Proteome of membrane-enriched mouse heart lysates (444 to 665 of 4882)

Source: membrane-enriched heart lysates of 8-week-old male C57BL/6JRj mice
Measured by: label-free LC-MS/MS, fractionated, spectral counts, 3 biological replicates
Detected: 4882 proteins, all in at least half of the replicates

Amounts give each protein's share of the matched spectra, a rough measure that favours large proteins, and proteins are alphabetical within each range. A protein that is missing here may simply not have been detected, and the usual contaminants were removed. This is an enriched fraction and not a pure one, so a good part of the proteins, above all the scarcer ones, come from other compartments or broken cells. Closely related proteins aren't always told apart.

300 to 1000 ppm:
Isobutyryl-CoA dehydrogenase, mitochondrial (Acad8): annotated in: mitochondrion; Inactive ADP-ribosyltransferase ARH2 (Adprhl1): annotated in: cytoplasm and myofibril; Acylglycerol kinase, mitochondrial (Agk): annotated in: mitochondrion; Delta-1-pyrroline-5-carboxylate dehydrogenase, mitochondrial (Aldh4a1): annotated in: mitochondrion; Succinate-semialdehyde dehydrogenase, mitochondrial (Aldh5a1): annotated in: mitochondrion; Aminopeptidase N (Anpep): annotated in: cell membrane; Amine oxidase [copper-containing] 3 (Aoc3): annotated in: cell membrane; AP-2 complex subunit alpha-2 (Ap2a2): annotated in: cell membrane and membrane; Branched-chain-amino-acid aminotransferase, mitochondrial (Bcat2): annotated in: mitochondrion; Bcl-2-like protein 13 (Bcl2l13): annotated in: mitochondrion; Mitochondrial chaperone BCS1 (Bcs1l): annotated in: mitochondrion; Basigin (Bsg): annotated in: cell membrane and photoreceptor inner segment.
Carbonic anhydrase 2 (Ca2): annotated in: cytoplasm and cell membrane; Calmodulin-3 (Calm3/Calm2/Calm1): annotated in: cytoplasm and cytoskeleton; T-complex protein 1 subunit gamma (Cct3): annotated in: cytoplasm; T-complex protein 1 subunit delta (Cct4): annotated in: cytoplasm and melanosome; T-complex protein 1 subunit epsilon (Cct5): annotated in: cytoplasm and cytoskeleton; Cofilin-1 (Cfl1): annotated in: nucleus and cytoplasm; Creatine kinase B-type (Ckb): annotated in: cytoplasm and cytosol; Citramalyl-CoA lyase, mitochondrial (Clybl): annotated in: mitochondrion; Coatomer subunit beta' (Copb2): annotated in: cytoplasm and cytosol; 2-methoxy-6-polyprenyl-1,4-benzoquinol methylase, mitochondrial (Coq5): annotated in: mitochondrion; NADPH-dependent 3-demethoxyubiquinone 3-hydroxylase, mitochondrial (Coq7): annotated in: mitochondrion; Cytochrome c oxidase subunit 6A2, mitochondrial (Cox6a2): annotated in: mitochondrion.
Cytochrome c oxidase subunit 7A1, mitochondrial (Cox7a1): annotated in: mitochondrion; Catenin delta-1 (Ctnnd1): annotated in: cell junction and adherens junction; Dystroglycan 1 (Dag1): annotated in: secreted and extracellular space; D-glutamate cyclase, mitochondrial (Dglucy): annotated in: mitochondrion; Dihydroorotate dehydrogenase (quinone), mitochondrial (Dhodh): annotated in: mitochondrion; ATP-dependent RNA helicase A (Dhx9): annotated in: nucleus and nucleoplasm; DnaJ homolog subfamily A member 2 (Dnaja2): annotated in: membrane; Proteasome adapter and scaffold protein ECM29 (Ecpas): annotated in: endoplasmic reticulum and endosome; Eukaryotic translation initiation factor 3 subunit A (Eif3a): annotated in: cytoplasm and cytoskeleton; ER membrane protein complex subunit 1 (Emc1): annotated in: endoplasmic reticulum; Protein 4.1 (Epb41): annotated in: nucleus and cytoplasm; Band 4.1-like protein 2 (Epb41l2): annotated in: cytoplasm and cytoskeleton.
Extended synaptotagmin-1 (Esyt1): annotated in: endoplasmic reticulum and cell membrane; Fibrinogen gamma chain (Fgg): annotated in: secreted; FYVE and coiled-coil domain-containing protein 1 (Fyco1): annotated in: cytoplasmic vesicle and autophagosome; Glutaryl-CoA dehydrogenase, mitochondrial (Gcdh): annotated in: mitochondrion; Elongation factor G, mitochondrial (Gfm1): annotated in: mitochondrion; Glypican-1 (Gpc1): annotated in: cell membrane and endosome; Glycerol-3-phosphate dehydrogenase [NAD(+)], cytoplasmic (Gpd1): annotated in: cytoplasm; Glutathione S-transferase kappa 1 (Gstk1): annotated in: mitochondrion; Glutathione S-transferase Mu 2 (Gstm2): annotated in: cytoplasm; High mobility group protein B1 (Hmgb1): annotated in: nucleus and cytoplasm; Heterogeneous nuclear ribonucleoprotein M (Hnrnpm): annotated in: nucleus; Heat shock protein HSP 90-alpha (Hsp90aa1): annotated in: nucleus and cytoplasm.
10 kDa heat shock protein, mitochondrial (Hspe1): annotated in: mitochondrion; E3 ubiquitin-protein ligase HUWE1 (Huwe1): annotated in: cytoplasm and nucleus; Cation-independent mannose-6-phosphate receptor (Igf2r): annotated in: Golgi and endosome membrane; Integrin alpha-6 (Itga6): annotated in: cell membrane; Lamin-B2 (Lmnb2): annotated in: nucleus; Lipoprotein lipase (Lpl): annotated in: cell membrane and secreted; Prolow-density lipoprotein receptor-related protein 1 (Lrp1): annotated in: cell membrane and membrane; ADP-ribose glycohydrolase MACROD1 (Macrod1): annotated in: nucleus; Microtubule-associated protein 4 (Map4): annotated in: cytoplasm and cytoskeleton; Matrin-3 (Matr3): annotated in: nucleus; NADP-dependent malic enzyme, mitochondrial (Me3): annotated in: mitochondrion; Mitofusin-2 (Mfn2): annotated in: mitochondrion.
Mannose-6-phosphate isomerase (Mpi): annotated in: cytoplasm; Myosin-binding protein H-like (Mybphl): annotated in: cytoplasm and myofibril; Myosin-4 (Myh4): annotated in: cytoplasm and myofibril; Myosin-9 (Myh9): annotated in: cytoplasm and cytoskeleton; Nicotinamide phosphoribosyltransferase (Nampt): annotated in: nucleus and cytoplasm; Neutral cholesterol ester hydrolase 1 (Nceh1): annotated in: cell membrane and microsome; NADH dehydrogenase [ubiquinone] 1 beta subcomplex subunit 11, mitochondrial (Ndufb11): annotated in: mitochondrion; NADH dehydrogenase [ubiquinone] 1 beta subcomplex subunit 3 (Ndufb3): annotated in: mitochondrion; Nexilin (Nexn): annotated in: cytoplasm and cytoskeleton; BOS complex subunit NOMO1 (Nomo1): annotated in: endoplasmic reticulum; Puromycin-sensitive aminopeptidase (Npepps): annotated in: cytoplasm and cytosol; Vesicle-fusing ATPase (Nsf): annotated in: cytoplasm.
Protein kinase C and casein kinase II substrate protein 3 (Pacsin3): annotated in: cytoplasm and cell membrane; Palladin (Palld): annotated in: cytoplasm and cytoskeleton; Programmed cell death 6-interacting protein (Pdcd6ip): annotated in: cytoplasm and cytosol; PDZ and LIM domain protein 1 (Pdlim1): annotated in: cytoplasm and cytoskeleton; Profilin-1 (Pfn1): annotated in: cytoplasm and cytoskeleton; Plasminogen (Plg): annotated in: secreted; Plexin-B2 (Plxnb2): annotated in: cell membrane; Inorganic pyrophosphatase 2, mitochondrial (Ppa2): annotated in: mitochondrion; Peptidyl-prolyl cis-trans isomerase A (Ppia): annotated in: cytoplasm and secreted; Prosaposin (Psap): annotated in: secreted and lysosome; Peroxidasin homolog (Pxdn): annotated in: secreted and extracellular space; Phosphatidylinositol-3-phosphatase SAC1 (Sacm1l): annotated in: endoplasmic reticulum and Golgi.
Alpha-1-antitrypsin 1-5 (Serpina1e): annotated in: secreted; Antithrombin-III (Serpinc1): annotated in: secreted and extracellular space; Beta-sarcoglycan (Sgcb): annotated in: cell membrane and sarcolemma; NAD-dependent protein deacylase sirtuin-5, mitochondrial (Sirt5): annotated in: mitochondrion and cytoplasm; Solute carrier family 12 member 7 (Slc12a7): annotated in: cell membrane; Band 3 anion transport protein (Slc4a1): annotated in: cell membrane and basolateral cell membrane; Staphylococcal nuclease domain-containing protein 1 (Snd1): annotated in: cytoplasm and nucleus; Alpha-1-syntrophin (Snta1): annotated in: cell membrane and sarcolemma; Mitochondrial inner membrane m-AAA protease component paraplegin (Spg7): annotated in: mitochondrion; Sulfide:quinone oxidoreductase, mitochondrial (Sqor): annotated in: mitochondrion; Stress-induced-phosphoprotein 1 (Stip1): annotated in: cytoplasm and nucleus; Synaptopodin-2 (Synpo2): annotated in: nucleus and cytoplasm.
Transgelin (Tagln): annotated in: cytoplasm; Transferrin receptor protein 1 (Tfrc): annotated in: cell membrane and melanosome; Mitochondrial import receptor subunit TOM40 homolog (Tomm40): annotated in: mitochondrion; Mitochondrial import receptor subunit TOM70 (Tomm70): annotated in: mitochondrion; E3 ubiquitin-protein ligase UBR4 (Ubr4): annotated in: cytoplasm and cytoskeleton; Vesicle-associated membrane protein-associated protein B (Vapb): annotated in: endoplasmic reticulum.

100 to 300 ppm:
ATP-dependent translocase ABCB1 (Abcb1a): annotated in: cell membrane and apical cell membrane; ATP-binding cassette sub-family C member 9 (Abcc9): annotated in: membrane; ATP-binding cassette sub-family D member 3 (Abcd3): annotated in: peroxisome; 3-ketoacyl-CoA thiolase A, peroxisomal (Acaa1a/Acaa1b): annotated in: peroxisome; Acyl-CoA dehydrogenase family member 11 (Acad11): annotated in: peroxisome and mitochondrion; Short/branched chain specific acyl-CoA dehydrogenase, mitochondrial (Acadsb): annotated in: mitochondrion; Cytoplasmic aconitate hydratase (Aco1): annotated in: cytoplasm and cytosol; Peroxisomal acyl-coenzyme A oxidase 1 (Acox1): annotated in: peroxisome; AarF domain-containing protein kinase 1 (Adck1): annotated in: mitochondrion; Adenylosuccinate synthetase isozyme 1 (Adss1): annotated in: cytoplasm and membrane; A-kinase anchor protein 12 (Akap12): annotated in: cytoplasm and cytoskeleton; Aldehyde dehydrogenase X, mitochondrial (Aldh1b1): annotated in: mitochondrion; Apolipoprotein E (Apoe): annotated in: secreted and extracellular space; ADP-ribosylation factor 1 (Arf1/Arf3): annotated in: Golgi and synapse; BAG family molecular chaperone regulator 3 (Bag3): annotated in: nucleus and cytoplasm; Calumenin (Calu): annotated in: endoplasmic reticulum and Golgi; Adenylyl cyclase-associated protein 2 (Cap2): annotated in: cell membrane; T-complex protein 1 subunit zeta (Cct6a): annotated in: cytoplasm; T-complex protein 1 subunit eta (Cct7): annotated in: cytoplasm; Cell division control protein 42 homolog (Cdc42): annotated in: cell membrane and midbody; Cofilin-2 (Cfl2): annotated in: nucleus and cytoplasm; Cytoskeleton-associated protein 5 (Ckap5): annotated in: cytoplasm and cytoskeleton; Chloride intracellular channel protein 4 (Clic4): annotated in: cytoplasm and cytoskeleton; Cordon-bleu protein-like 1 (Cobll1); Catechol O-methyltransferase (Comt): annotated in: cytoplasm and cell membrane; Cathepsin D (Ctsd): annotated in: lysosome and melanosome; Cullin-5 (Cul5): annotated in: nucleus; NADH-cytochrome b5 reductase 1 (Cyb5r1): annotated in: membrane; Aspartate--tRNA ligase, cytoplasmic (Dars1): annotated in: cytoplasm.
DNA damage-binding protein 1 (Ddb1): annotated in: cytoplasm and nucleus; Dehydrogenase/reductase SDR family member 7C (Dhrs7c): annotated in: sarcoplasmic reticulum membrane; Dynamin-2 (Dnm2): annotated in: cytoplasm and cytoskeleton; Enoyl-CoA delta isomerase 2 (Eci2): annotated in: mitochondrion and peroxisome; Elongation factor 1-delta (Eef1d): annotated in: nucleus; Elongation factor 1-gamma (Eef1g); Eukaryotic translation initiation factor 4 gamma 1 (Eif4g1): annotated in: cytoplasm and nucleus; Protein 4.2 (Epb42): annotated in: cell membrane and cytoplasm; Fatty acid-binding protein 5 (Fabp5): annotated in: cytoplasm and nucleus; Ferrochelatase, mitochondrial (Fech): annotated in: mitochondrion; Fibrinogen alpha chain (Fga): annotated in: secreted; Ferritin heavy chain (Fth1): annotated in: cytoplasm and cytoplasmic vesicle; Neutral alpha-glucosidase AB (Ganab): annotated in: endoplasmic reticulum and Golgi; Trifunctional purine biosynthetic protein adenosine-3 (Gart); Rab GDP dissociation inhibitor alpha (Gdi1): annotated in: cytoplasm and Golgi; Guanine nucleotide-binding protein G(s) subunit alpha isoforms short (Gnas): annotated in: cell membrane; Golgin subfamily A member 4 (Golga4): annotated in: cytoplasm and Golgi; Histone H1.0 (H1-0): annotated in: nucleus and chromosome; Holocytochrome c-type synthase (Hccs): annotated in: mitochondrion and membrane; Adenosine 5'-monophosphoramidase HINT1 (Hint1): annotated in: cytoplasm and nucleus; Heme oxygenase 2 (Hmox2): annotated in: microsome membrane and endoplasmic reticulum; Heterogeneous nuclear ribonucleoprotein A1 (Hnrnpa1): annotated in: nucleus and cytoplasm; (3R)-3-hydroxyacyl-CoA dehydrogenase (Hsd17b8): annotated in: mitochondrion; Heat shock protein beta-6 (Hspb6): annotated in: cytoplasm and nucleus; Scaffold protein ILK (Ilk): annotated in: cell junction and focal adhesion; Importin subunit beta-1 (Kpnb1): annotated in: cytoplasm and nucleus; Serine beta-lactamase-like protein LACTB, mitochondrial (Lactb): annotated in: mitochondrion; LIM and calponin homology domains-containing protein 1 (Limch1): annotated in: cytoplasm and cytoskeleton; NADP-dependent malic enzyme (Me1): annotated in: cytoplasm.
Monoglyceride lipase (Mgll): annotated in: cytoplasm and cytosol; Malonyl-CoA decarboxylase, mitochondrial (Mlycd): annotated in: cytoplasm and mitochondrion; Macrophage mannose receptor 1 (Mrc1): annotated in: endosome membrane and cell membrane; Major vault protein (Mvp): annotated in: cytoplasm and nucleus; Myoferlin (Myof): annotated in: cell membrane and nucleus; Myopalladin (Mypn): annotated in: cytoplasm and nucleus; Alpha-soluble NSF attachment protein (Napa): annotated in: cell membrane; OCIA domain-containing protein 1 (Ociad1): annotated in: endosome; Platelet-activating factor acetylhydrolase IB subunit beta (Pafah1b1): annotated in: cytoplasm and cytoskeleton; Bifunctional phosphoribosylaminoimidazole carboxylase/phosphoribosylaminoimidazole succinocarboxamide synthetase (Paics); Palmdelphin (Palmd): annotated in: cytoplasm and cell projection; Parkinson disease protein 7 homolog (Park7): annotated in: cell membrane and cytoplasm; Poly(rC)-binding protein 1 (Pcbp1): annotated in: nucleus and cytoplasm; Protein-L-isoaspartate(D-aspartate) O-methyltransferase (Pcmt1): annotated in: cytoplasm and cytosol; Prenylcysteine oxidase 1 (Pcyox1): annotated in: lysosome; 6-phosphogluconolactonase (Pgls): annotated in: cytoplasm; Presequence protease, mitochondrial (Pitrm1): annotated in: mitochondrion; Perilipin-1 (Plin1): annotated in: endoplasmic reticulum and lipid droplet; Perilipin-2 (Plin2): annotated in: membrane and lipid droplet; Perilipin-5 (Plin5): annotated in: lipid droplet and cytoplasm; Popeye domain-containing protein 1 (Popdc1): annotated in: lateral cell membrane and cell junction; Peptidyl-prolyl cis-trans isomerase F, mitochondrial (Ppif): annotated in: mitochondrion; Prolyl endopeptidase (Prep): annotated in: cytoplasm; cAMP-dependent protein kinase type II-alpha regulatory subunit (Prkar2a): annotated in: cytoplasm and cell membrane; Pre-mRNA-processing-splicing factor 8 (Prpf8): annotated in: nucleus; 26S proteasome non-ATPase regulatory subunit 2 (Psmd2); Tyrosine-protein phosphatase non-receptor type 11 (Ptpn11): annotated in: cytoplasm; Glutamine--tRNA ligase (Qars1): annotated in: cytoplasm and cytosol; Ras-related protein Rab-21 (Rab21): annotated in: endoplasmic reticulum and Golgi.
Ras-related protein Rab-2A (Rab2a): annotated in: endoplasmic reticulum and melanosome; Small ribosomal subunit protein RACK1 (Rack1): annotated in: cell membrane and cytoplasm; GTP-binding nuclear protein Ran (Ran): annotated in: nucleus and cytoplasm; Mitochondrial Rho GTPase 2 (Rhot2): annotated in: mitochondrion; Ribonuclease inhibitor (Rnh1): annotated in: cytoplasm and nucleus; Large ribosomal subunit protein eL18 (Rpl18): annotated in: cytoplasm and cytosol; Large ribosomal subunit protein uL18 (Rpl5): annotated in: cytoplasm and nucleus; Large ribosomal subunit protein P2 (Rplp2); Dolichyl-diphosphooligosaccharide--protein glycosyltransferase subunit 2 (Rpn2): annotated in: endoplasmic reticulum; Small ribosomal subunit protein eS1 (Rps3a): annotated in: cytoplasm and nucleus; Small ribosomal subunit protein uS2 (Rpsa): annotated in: cell membrane and cytoplasm; Reticulon-4 (Rtn4): annotated in: endoplasmic reticulum and cell membrane; Serpin B6 (Serpinb6): annotated in: cytoplasm; Delta-sarcoglycan (Sgcd): annotated in: cell membrane and sarcolemma; Long-chain fatty acid transport protein 1 (Slc27a1): annotated in: cell membrane and mitochondrion; U5 small nuclear ribonucleoprotein 200 kDa helicase (Snrnp200): annotated in: nucleus; Signal transducer and activator of transcription 3 (Stat3): annotated in: cytoplasm and nucleus; Stomatin (Stom): annotated in: cell membrane and cytoplasm; Sulfite oxidase, mitochondrial (Suox): annotated in: mitochondrion; Tight junction protein 1 (Tjp1): annotated in: cell membrane and cell junction; Transketolase (Tkt); Transmembrane emp24 domain-containing protein 10 (Tmed10): annotated in: endoplasmic reticulum and Golgi; Lamina-associated polypeptide 2, isoforms alpha/zeta (Tmpo): annotated in: nucleus and chromosome; Target of Myb1 membrane trafficking protein (Tom1): annotated in: cytoplasm and endosome membrane; Tropomyosin alpha-4 chain (Tpm4): annotated in: cytoplasm and cytoskeleton; Trafficking kinesin-binding protein 1 (Trak1): annotated in: cytoplasm and nucleus; Beta-taxilin (Txlnb); Putative mitochondrial transporter UCP3 (Ucp3): annotated in: mitochondrion; Regulator of nonsense transcripts 1 (Upf1): annotated in: cytoplasm and p-body.
Ubiquitin carboxyl-terminal hydrolase 5 (Usp5): annotated in: cytoplasm and stress granule; Vesicle-associated membrane protein-associated protein A (Vapa): annotated in: endoplasmic reticulum and cell membrane; Xanthine dehydrogenase/oxidase (Xdh): annotated in: cytoplasm and peroxisome; ATP-dependent zinc metalloprotease YME1L1 (Yme1l1): annotated in: mitochondrion.